# rimK (Ribosomal protein bS6--L-glutamate ligase) in Escherichia coli

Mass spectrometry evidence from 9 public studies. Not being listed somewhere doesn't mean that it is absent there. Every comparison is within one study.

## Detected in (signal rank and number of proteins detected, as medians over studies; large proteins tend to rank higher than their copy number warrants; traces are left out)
- cultured cells; #1400 of 2100 (6 studies, 310 to 1900)
- cultured cells (Escherichia coli with Escherichia virus T7); #1900 of 2700 (1 study)

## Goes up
- Escherichia coli ATCC 25922 grown to early stationary phase in Mueller-Hinton broth | nitroxoline-resistant mutant M1 vs wild type | 5.1-fold (n=4)
- Escherichia coli ATCC 25922 grown to early stationary phase in Mueller-Hinton broth | nitroxoline-resistant mutant M7 vs wild type | 2.3-fold (n=4)
- Escherichia coli ATCC 25922 grown to early stationary phase in Mueller-Hinton broth | nitroxoline-resistant mutant M10 vs wild type | 6.6-fold (n=4)
- Escherichia coli BW25113 cells grown in Mueller Hinton broth, exponential phase | tolC ybjP double deletion vs wild type, exponential phase | 1.8-fold (n=3)